Title: ddx24 ATP-dependent RNA helicase in Danio rerio [A0A8M1RMN7]

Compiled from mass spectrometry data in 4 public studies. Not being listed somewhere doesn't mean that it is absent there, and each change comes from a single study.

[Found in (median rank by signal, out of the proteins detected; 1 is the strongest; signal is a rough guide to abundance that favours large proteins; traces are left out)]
- PAC2 cells: rank 2100 of 6400 (1 study)
- embryo: rank 2600 of 7700 (1 study)
- liver: rank 2500 of 5200 (1 study)
- larval trunk: rank 4800 of 6800 (1 study)

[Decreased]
- day 28 (late stationary phase) vs day 4 (early exponential phase) [zebrafish PAC2 embryonic cell line cultured cells]: 1.6× (n=3)
- day 18 (early stationary phase) vs day 7 (mid-exponential phase) [zebrafish PAC2 embryonic cell line cultured cells]: 1.6× (n=3)